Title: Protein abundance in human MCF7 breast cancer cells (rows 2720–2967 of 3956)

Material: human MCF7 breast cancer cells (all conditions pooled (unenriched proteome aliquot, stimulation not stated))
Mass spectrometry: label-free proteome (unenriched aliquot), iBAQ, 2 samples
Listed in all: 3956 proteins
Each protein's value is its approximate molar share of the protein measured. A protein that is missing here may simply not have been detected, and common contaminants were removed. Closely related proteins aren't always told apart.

gene,protein,share (ppm),detected in
MRPS18B,Small ribosomal subunit protein mS40,11,2/2
ME2,"NAD-dependent malic enzyme, mitochondrial",11,2/2
EDC3,Enhancer of mRNA-decapping protein 3,11,2/2
MGST3,"Glutathione S-transferase 3, mitochondrial",11,2/2
EPS8L1,Epidermal growth factor receptor kinase substrate 8-like protein 1,11,2/2
SLC4A7,Sodium bicarbonate cotransporter 3,11,2/2
ARHGEF16,Rho guanine nucleotide exchange factor 16,11,2/2
N4BP3,NEDD4-binding protein 3,11,2/2
NOB1,RNA-binding protein NOB1,11,2/2
NADK2,"NAD kinase 2, mitochondrial",11,2/2
IDUA,Alpha-L-iduronidase,11,1/2
CRYL1,Lambda-crystallin homolog,11,2/2
SYMPK,Symplekin,11,2/2
MAGED1,Melanoma-associated antigen D1,11,2/2
CWC27,Spliceosome-associated protein CWC27 homolog,11,2/2
DMAC2,Distal membrane-arm assembly complex protein 2,11,1/2
ATG5,Autophagy protein 5,11,2/2
DDX27,Probable ATP-dependent RNA helicase DDX27,11,2/2
ANK3,Ankyrin-3,11,2/2
CT45A2/CT45A9/CT45A8/…,Cancer/testis antigen family 45 member A2,11,2/2
DEPTOR,DEP domain-containing mTOR-interacting protein,11,2/2
BABAM1,BRISC and BRCA1-A complex member 1,11,1/2
FBXO3,F-box only protein 3,11,2/2
DCAKD,Dephospho-CoA kinase domain-containing protein,11,1/2
STK26,Serine/threonine-protein kinase 26,11,2/2
IKBKG,NF-kappa-B essential modulator,11,2/2
LAMTOR3,Ragulator complex protein LAMTOR3,11,1/2
CIP2A,Protein CIP2A,11,2/2
DNAJC17,DnaJ homolog subfamily C member 17,11,2/2
RPS10-NUDT3,Small ribosomal subunit protein eS10,11,1/2
SRPK1,SRSF protein kinase 1,11,2/2
CRNKL1,Crooked neck-like protein 1,11,2/2
PREX1,"Phosphatidylinositol 3,4,5-trisphosphate-dependent Rac exchanger 1 protein",11,2/2
NCEH1,Neutral cholesterol ester hydrolase 1,11,2/2
ASCC2,Activating signal cointegrator 1 complex subunit 2,11,2/2
PRPF3,U4/U6 small nuclear ribonucleoprotein Prp3,11,2/2
EXOSC3,Exosome complex component RRP40,11,2/2
COG5,Conserved oligomeric Golgi complex subunit 5,11,2/2
HPF1,Histone PARylation factor 1,11,2/2
TBC1D15,TBC1 domain family member 15,11,2/2
C11orf54,Ester hydrolase C11orf54,11,2/2
CMAS,N-acylneuraminate cytidylyltransferase,11,1/2
AZGP1,Zinc-alpha-2-glycoprotein,11,1/2
PYCR2,Pyrroline-5-carboxylate reductase 2,11,2/2
POLD3,DNA polymerase delta subunit 3,11,2/2
GTPBP10,GTP-binding protein 10,11,2/2
ORC5,Origin recognition complex subunit 5,11,2/2
TFAM,"Transcription factor A, mitochondrial",11,1/2
RTF1,RNA polymerase-associated protein RTF1 homolog,11,2/2
ZFYVE21,Zinc finger FYVE domain-containing protein 21,11,1/2
GREB1,Protein GREB1,11,2/2
MON2,Protein MON2 homolog,11,2/2
PI4K2A,Phosphatidylinositol 4-kinase type 2-alpha,11,2/2
MRPL9,Large ribosomal subunit protein bL9m,11,2/2
LARP7,La-related protein 7,11,2/2
TBC1D24,TBC1 domain family member 24,11,2/2
YARS2,"Tyrosine--tRNA ligase, mitochondrial",11,2/2
ABCD3,ATP-binding cassette sub-family D member 3,11,2/2
EXOSC5,Exosome complex component RRP46,11,1/2
POU2F1/POU2F3,"POU domain, class 2, transcription factor 1",11,2/2
CNOT2,CCR4-NOT transcription complex subunit 2,11,2/2
SUPT5H,Transcription elongation factor SPT5,11,2/2
PDE12,"2',5'-phosphodiesterase 12",11,2/2
IGF2R,Cation-independent mannose-6-phosphate receptor,11,2/2
CYP1B1,Cytochrome P450 1B1,10,1/2
YTHDF2,YTH domain-containing family protein 2,10,2/2
TRAFD1,TRAF-type zinc finger domain-containing protein 1,10,2/2
AKAP17A,A-kinase anchor protein 17A,10,2/2
QPRT,Nicotinate-nucleotide pyrophosphorylase [carboxylating],10,2/2
ACBD6,Acyl-CoA-binding domain-containing protein 6,10,2/2
TMLHE,"Trimethyllysine dioxygenase, mitochondrial",10,2/2
PBK,Lymphokine-activated killer T-cell-originated protein kinase,10,2/2
TUBB4A,Tubulin beta-4A chain,10,2/2
LZTFL1,Leucine zipper transcription factor-like protein 1,10,2/2
TXNL4A,Thioredoxin-like protein 4A,10,2/2
COMMD4,COMM domain-containing protein 4,10,1/2
TAOK2,Serine/threonine-protein kinase TAO2,10,2/2
AKT1S1,Proline-rich AKT1 substrate 1,10,1/2
TAOK3,Serine/threonine-protein kinase TAO3,10,2/2
COG2,Conserved oligomeric Golgi complex subunit 2,10,2/2
NFS1,Cysteine desulfurase,10,2/2
LRRC1,Leucine-rich repeat-containing protein 1,10,2/2
PSIP1,PC4 and SFRS1-interacting protein,10,1/2
MYEF2,Myelin expression factor 2,10,2/2
NUDCD3,NudC domain-containing protein 3,9.9,2/2
TTC28,Tetratricopeptide repeat protein 28,9.9,1/2
ENPP4,Bis(5'-adenosyl)-triphosphatase ENPP4,9.9,2/2
TOR1B,Torsin-1B,9.9,2/2
PLPBP,Pyridoxal phosphate homeostasis protein,9.9,2/2
ACSS3,"Acyl-CoA synthetase short-chain family member 3, mitochondrial",9.9,2/2
NAGA,Alpha-N-acetylgalactosaminidase,9.8,2/2
CCDC51,Mitochondrial potassium channel,9.8,2/2
MRPL28,Large ribosomal subunit protein bL28m,9.8,2/2
HSPA4L,Heat shock 70 kDa protein 4L,9.8,2/2
CERS6,Ceramide synthase 6,9.8,2/2
ITPR3,"Inositol 1,4,5-trisphosphate-gated calcium channel ITPR3",9.8,2/2
GOLGA4,Golgin subfamily A member 4,9.8,2/2
BCL2L12,Bcl-2-like protein 12,9.8,2/2
IFT80/TRIM59,Intraflagellar transport protein 80 homolog,9.7,1/2
ACOX3,Peroxisomal acyl-coenzyme A oxidase 3,9.7,2/2
LYRM4,LYR motif-containing protein 4,9.7,1/2
AMDHD2,N-acetylglucosamine-6-phosphate deacetylase,9.7,2/2
CCDC22,Coiled-coil domain-containing protein 22,9.7,2/2
FAAH,Fatty-acid amide hydrolase 1,9.6,2/2
WDR18,WD repeat-containing protein 18,9.6,2/2
ANXA4,Annexin A4,9.6,2/2
TBC1D10A,TBC1 domain family member 10A,9.6,2/2
PFAS,Phosphoribosylformylglycinamidine synthase,9.6,2/2
DDX18,ATP-dependent RNA helicase DDX18,9.5,2/2
LEMD2,LEM domain-containing protein 2,9.5,2/2
NAT10,RNA cytidine acetyltransferase,9.5,2/2
RANBP3,Ran-binding protein 3,9.5,2/2
ALCAM,CD166 antigen,9.5,2/2
VPS11,Vacuolar protein sorting-associated protein 11 homolog,9.4,2/2
PLOD1,"Procollagen-lysine,2-oxoglutarate 5-dioxygenase 1",9.4,2/2
TNPO2,Transportin-2,9.4,2/2
NAB2,NGFI-A-binding protein 2,9.4,2/2
GOLGB1,Golgin subfamily B member 1,9.4,2/2
DNAJC12,DnaJ homolog subfamily C member 12,9.4,1/2
BLOC1S3,Biogenesis of lysosome-related organelles complex 1 subunit 3,9.4,1/2
LBR,Delta(14)-sterol reductase LBR,9.4,2/2
DIS3,Exosome complex exonuclease RRP44,9.3,2/2
PCCB,"Propionyl-CoA carboxylase beta chain, mitochondrial",9.3,2/2
CARMIL1,F-actin-uncapping protein LRRC16A,9.3,2/2
RBM10,RNA-binding protein 10,9.3,2/2
SUMF1,Formylglycine-generating enzyme,9.3,2/2
C8orf82,UPF0598 protein C8orf82,9.3,1/2
ALG10B/ALG10,"Dol-P-Glc:Glc(2)Man(9)GlcNAc(2)-PP-Dol alpha-1,2-glucosyltransferase",9.3,2/2
NCKIPSD,NCK-interacting protein with SH3 domain,9.3,2/2
DHX16,Pre-mRNA-splicing factor ATP-dependent RNA helicase DHX16,9.2,2/2
MRPL58,Large ribosomal subunit protein mL62,9.2,1/2
RDH14,Retinol dehydrogenase 14,9.2,2/2
SHC1,SHC-transforming protein 1,9.2,2/2
RBM42,RNA-binding protein 42,9.2,2/2
RABGEF1,Rab5 GDP/GTP exchange factor,9.1,2/2
GTF3C3,General transcription factor 3C polypeptide 3,9.1,2/2
RHOT2,Mitochondrial Rho GTPase 2,9.1,2/2
TAMM41,"Phosphatidate cytidylyltransferase, mitochondrial",9.1,1/2
TFAP2D,Transcription factor AP-2-delta,9.1,1/2
ZDHHC13,Palmitoyltransferase ZDHHC13,9.1,2/2
SEC24D,Protein transport protein Sec24D,9.1,2/2
STOM,Stomatin,9.1,2/2
NAE1,NEDD8-activating enzyme E1 regulatory subunit,9.1,2/2
RBM27,RNA-binding protein 27,9.1,2/2
NFKB1,Nuclear factor NF-kappa-B p105 subunit,9.1,2/2
USP24,Ubiquitin carboxyl-terminal hydrolase 24,9.1,2/2
HSDL1,Inactive hydroxysteroid dehydrogenase-like protein 1,9,2/2
HS2ST1,Heparan sulfate 2-O-sulfotransferase 1,9,2/2
SELENOS,Selenoprotein S,9,2/2
ABI2,Abl interactor 2,9,2/2
CDC34,Ubiquitin-conjugating enzyme E2 R1,9,2/2
CTNNA2,Catenin alpha-2,9,2/2
VPS36,Vacuolar protein-sorting-associated protein 36,9,2/2
GTF2F1,General transcription factor IIF subunit 1,9,1/2
SMYD5,Protein-lysine N-trimethyltransferase SMYD5,9,2/2
IWS1,Protein IWS1 homolog,9,2/2
RUFY1,RUN and FYVE domain-containing protein 1,8.9,2/2
CTSL,Procathepsin L,8.9,1/2
PPP1R10,Serine/threonine-protein phosphatase 1 regulatory subunit 10,8.9,2/2
DCLK1,Serine/threonine-protein kinase DCLK1,8.9,2/2
CXorf38,Uncharacterized protein CXorf38,8.9,2/2
INTS14,Integrator complex subunit 14,8.9,2/2
ARFGEF2,Brefeldin A-inhibited guanine nucleotide-exchange protein 2,8.9,2/2
SPINT1,Kunitz-type protease inhibitor 1,8.9,2/2
TOR1AIP2,Torsin-1A-interacting protein 2,8.8,2/2
NIFK,MKI67 FHA domain-interacting nucleolar phosphoprotein,8.8,2/2
RAB27A,Ras-related protein Rab-27A,8.8,2/2
TJP1,Tight junction protein 1,8.8,2/2
CRYAB,Alpha-crystallin B chain,8.8,1/2
ELMO3,Engulfment and cell motility protein 3,8.8,2/2
FCSK,L-fucose kinase,8.7,2/2
INTS3,Integrator complex subunit 3,8.7,2/2
MTAP,S-methyl-5'-thioadenosine phosphorylase,8.7,2/2
FNBP1L,Formin-binding protein 1-like,8.7,2/2
ASMTL,Probable bifunctional dTTP/UTP pyrophosphatase/methyltransferase protein,8.7,2/2
HNRNPLL,Heterogeneous nuclear ribonucleoprotein L-like,8.6,2/2
RAB11FIP1,Rab11 family-interacting protein 1,8.6,2/2
WDR11,WD repeat-containing protein 11,8.6,2/2
SARS2,"Serine--tRNA ligase, mitochondrial",8.6,2/2
FBXL18,F-box/LRR-repeat protein 18,8.6,2/2
IGSF3,Immunoglobulin superfamily member 3,8.5,2/2
WDHD1,WD repeat and HMG-box DNA-binding protein 1,8.5,2/2
PHAX,Phosphorylated adapter RNA export protein,8.5,2/2
OXR1,Oxidation resistance protein 1,8.5,2/2
MX1,Interferon-induced GTP-binding protein Mx1,8.5,2/2
HMGXB4,HMG domain-containing protein 4,8.5,1/2
PAK1,Serine/threonine-protein kinase PAK 1,8.5,2/2
TRIP11,Thyroid receptor-interacting protein 11,8.5,2/2
PPM1H,Protein phosphatase 1H,8.5,1/2
STRBP,Spermatid perinuclear RNA-binding protein,8.4,2/2
BYSL,Bystin,8.4,2/2
PIEZO1,Piezo-type mechanosensitive ion channel component 1,8.4,2/2
RMND5A,E3 ubiquitin-protein transferase RMND5A,8.4,1/2
NCAPH,Condensin complex subunit 2,8.4,2/2
RSRC2,Arginine/serine-rich coiled-coil protein 2,8.3,2/2
SDCBP,Syntenin-1,8.3,1/2
PDPK1/PDPK2P,3-phosphoinositide-dependent protein kinase 1,8.3,2/2
PALM,Paralemmin-1,8.3,2/2
SEPTIN10,Septin-10,8.3,2/2
DPP9,Dipeptidyl peptidase 9,8.3,2/2
RNF40,E3 ubiquitin-protein ligase BRE1B,8.3,2/2
AFDN,Afadin,8.3,2/2
CUL4A,Cullin-4A,8.3,2/2
FERMT2,Fermitin family homolog 2,8.3,2/2
HIP1,Huntingtin-interacting protein 1,8.3,2/2
TRAPPC1,Trafficking protein particle complex subunit 1,8.3,2/2
CDK7,Cyclin-dependent kinase 7,8.3,2/2
CRTAP,Cartilage-associated protein,8.3,2/2
WDR4,tRNA (guanine-N(7)-)-methyltransferase non-catalytic subunit WDR4,8.3,2/2
DRG2,Developmentally-regulated GTP-binding protein 2,8.3,2/2
CBR4,3-oxoacyl-[acyl-carrier-protein] reductase,8.3,1/2
APOE,Apolipoprotein E,8.2,2/2
FTO,Alpha-ketoglutarate-dependent dioxygenase FTO,8.2,2/2
MRPS18A,Large ribosomal subunit protein mL66,8.2,1/2
MAN2A1,Alpha-mannosidase 2,8.2,2/2
TAP1,Antigen peptide transporter 1,8.2,2/2
NEMF,Ribosome quality control complex subunit NEMF,8.1,2/2
SCYL2,SCY1-like protein 2,8.1,2/2
ACTR10,Actin-related protein 10,8.1,1/2
CPVL,Probable serine carboxypeptidase CPVL,8.1,2/2
TBC1D17,TBC1 domain family member 17,8.1,2/2
DSG2,Desmoglein-2,8.1,2/2
HDAC7,Histone deacetylase 7,8.1,1/2
RFC2,Replication factor C subunit 2,8.1,2/2
LSM12,Protein LSM12,8.1,2/2
SLC12A2,Solute carrier family 12 member 2,8,2/2
DNAJC3,DnaJ homolog subfamily C member 3,8,2/2
RING1,E3 ubiquitin-protein ligase RING1,8,1/2
PIK3R1,Phosphatidylinositol 3-kinase regulatory subunit alpha,8,2/2
ARHGEF7,Rho guanine nucleotide exchange factor 7,8,2/2
KIFBP,KIF-binding protein,8,2/2
ATP2B1,Plasma membrane calcium-transporting ATPase 1,8,2/2
TOM1,Target of Myb1 membrane trafficking protein,7.9,2/2
ASH2L,Set1/Ash2 histone methyltransferase complex subunit ASH2,7.9,2/2
CNOT11,CCR4-NOT transcription complex subunit 11,7.9,2/2
DAGLB,Diacylglycerol lipase-beta,7.9,2/2
CCNY,Cyclin-Y,7.9,2/2
MFN1,Mitofusin-1,7.9,2/2
KLC4,Kinesin light chain 4,7.8,2/2
PDIA5,Protein disulfide-isomerase A5,7.8,2/2
NRCAM,Neuronal cell adhesion molecule,7.8,2/2
NSUN5,28S rRNA (cytosine-C(5))-methyltransferase,7.8,2/2
CTR9,RNA polymerase-associated protein CTR9 homolog,7.8,2/2
LRRC57,Leucine-rich repeat-containing protein 57,7.8,2/2
UAP1,UDP-N-acetylhexosamine pyrophosphorylase,7.8,1/2
IMPDH1,Inosine-5'-monophosphate dehydrogenase 1,7.8,2/2
EXOSC2,Exosome complex component RRP4,7.7,1/2
WNK1,Serine/threonine-protein kinase WNK1,7.7,2/2